## Canis lupus F5 Coagulation factor V [F1PN98]

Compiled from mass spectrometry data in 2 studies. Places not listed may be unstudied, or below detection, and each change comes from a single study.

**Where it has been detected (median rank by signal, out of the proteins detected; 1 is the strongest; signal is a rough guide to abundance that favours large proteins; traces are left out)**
blood plasma: no. 120 of 220 (1 study)
cerebrospinal fluid: no. 350 of 1000 (1 study)

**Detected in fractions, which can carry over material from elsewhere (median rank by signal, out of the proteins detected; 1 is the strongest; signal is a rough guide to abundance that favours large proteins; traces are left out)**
cerebrospinal fluid, SEC fraction 4: no. 140 of 1100 (1 study)
cerebrospinal fluid, SEC fraction 5: no. 160 of 1200 (1 study)
cerebrospinal fluid, extracellular vesicles: no. 320 of 1300 (1 study)
cerebrospinal fluid, depleted of abundant proteins: no. 320 of 1100 (1 study)

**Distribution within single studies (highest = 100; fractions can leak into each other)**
fractions of cerebrospinal fluid: SEC fraction 4 100, SEC fraction 5 68, extracellular vesicles 31, depleted of abundant proteins 19, down to whole 18

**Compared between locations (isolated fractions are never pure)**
pooled cerebrospinal fluid from dogs | SEC fraction 3 vs SEC fraction 4 | 5-fold lower (n=3)
pooled cerebrospinal fluid from dogs | SEC fraction 3 vs SEC fraction 5 | 2.7-fold lower (n=3)